dtd2 D-aminoacyl-tRNA deacylase 2, Danio rerio

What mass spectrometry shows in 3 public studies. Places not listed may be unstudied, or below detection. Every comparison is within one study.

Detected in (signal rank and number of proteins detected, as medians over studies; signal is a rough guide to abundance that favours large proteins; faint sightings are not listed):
• sperm; no. 2100 of 4700 (1 study)
• PAC2 cells; no. 2800 of 6400 (1 study)
• larval trunk; no. 4100 of 6800 (1 study)

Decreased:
• zebrafish PAC2 embryonic cell line cultured cells; day 28 (late stationary phase) vs day 4 (early exponential phase): 2.6x (n=3)
• zebrafish PAC2 embryonic cell line cultured cells; day 18 (early stationary phase) vs day 7 (mid-exponential phase): 1.6x (n=3)